**naa35 N-alpha-acetyltransferase 35, NatC auxiliary subunit, Danio rerio**

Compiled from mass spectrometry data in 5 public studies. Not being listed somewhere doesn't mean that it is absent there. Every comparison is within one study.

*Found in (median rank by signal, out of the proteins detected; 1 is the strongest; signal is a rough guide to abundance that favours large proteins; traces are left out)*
- atrium; #1000 of 5300 (1 study)
- retina; #900 of 1300 (1 study)
- PAC2 cells; #2200 of 6400 (1 study)
- ventricle; #2900 of 5000 (1 study)
- larval trunk; #3900 of 5700 (1 study)
- embryo; #4600 of 7700 (1 study)